== Madm, Nuclear receptor-binding protein homolog, Drosophila melanogaster [Q9Y0Y6] ==

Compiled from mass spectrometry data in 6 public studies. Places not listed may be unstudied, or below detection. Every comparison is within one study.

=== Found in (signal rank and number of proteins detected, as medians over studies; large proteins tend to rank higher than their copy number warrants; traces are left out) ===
S2R+ cells: no. 1500 of 4200 (1 study)
testis: no. 1900 of 5700 (1 study)
prepupa: no. 2800 of 6900 (1 study)
head: no. 2900 of 5300 (3 studies, 2700 to 3100)